# Saccharomyces cerevisiae MRPS28 (Small ribosomal subunit protein uS15m)

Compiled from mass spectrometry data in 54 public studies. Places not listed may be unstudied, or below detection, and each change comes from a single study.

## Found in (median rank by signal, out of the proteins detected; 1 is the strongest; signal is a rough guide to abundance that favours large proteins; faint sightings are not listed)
cultured cells; #1500 of 3600 (40 studies, middle half 1100 to 2000)
colonies; #1500 of 2500 (1 study)

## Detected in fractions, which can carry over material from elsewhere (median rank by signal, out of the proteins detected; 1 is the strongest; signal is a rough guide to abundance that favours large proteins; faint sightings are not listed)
cultured cells, mitochondria; #220 of 2000 (6 studies, 130 to 570)
cultured cells, vacuoles; #560 of 2100 (1 study)
cultured cells, 3,000 g pellet; #840 of 3900 (1 study)
cultured cells, nucleus; #900 of 3300 (1 study)
cultured cells, 1,000 g pellet; #1000 of 3900 (1 study)

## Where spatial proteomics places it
mitochondrion; yeast cells

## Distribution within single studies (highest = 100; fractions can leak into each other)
fractions of cultured cells: 3,000 g pellet 100, 1,000 g pellet 76, 6,000 g pellet 24

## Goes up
Zeocin vs untreated, in wild-type cells [chromatin fraction of alpha-factor G1-arrested Saccharomyces cerevisiae cells]: 1.3x (n=3)
42 °C for 30 min vs 25 °C, control strain [Saccharomyces cerevisiae anchor-away strain cells]: 2.3x (n=3)
ethanol vs glucose as carbon source, wild type [Saccharomyces cerevisiae cells]: 2.6x (n=4)

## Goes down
nitrogen limitation (C/N 50) vs carbon limitation [Saccharomyces cerevisiae chemostat cultures at dilution rate 0.2 per hour]: 1.6x (n=2)
nitrogen limitation (C/N 115) vs carbon limitation [Saccharomyces cerevisiae chemostat cultures at dilution rate 0.2 per hour]: 1.8x (n=2)
37 °C for 60 min vs 25 °C, Hsf1-depleted Msn2/4-deleted cells [Saccharomyces cerevisiae cells]: 2.1x (n=3)
10 h vs 0 h in sporulation medium [diploid SK1 budding yeast cells]: 1.8x (n=3)
nocodazole mitotic arrest (90 min) vs early S-phase (30 min) after release from G1 [W303 Saccharomyces cerevisiae cells synchronized in G1 with alpha factor and released]: 1.4x (n=3)

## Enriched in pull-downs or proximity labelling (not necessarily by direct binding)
HA-PUB1 WT pull-down vs background control pull-down [anti-HA pull-downs from Saccharomyces cerevisiae cell lysates]: 14x (n=5)
eGFP-Atg8 pull-down vs untagged control [anti-GFP pull-downs from rapamycin-treated Saccharomyces cerevisiae cells]: 3.2x (n=4)
FLAG-tagged Jlp2 pull-down vs HA-tagged Jlp2 control [anti-FLAG pull-downs from Saccharomyces cerevisiae cells]: 13x (n=4)
Phb2-FLAG pull-down vs untagged wild-type control, LDS elution [anti-FLAG pull-downs from lysed mitochondria of Saccharomyces cerevisiae]: 3.8x (n=3)
Aim11-HA pull-down vs empty vector [anti-HA immunoprecipitates from isolated mitochondria of Saccharomyces cerevisiae]: 15x (n=2)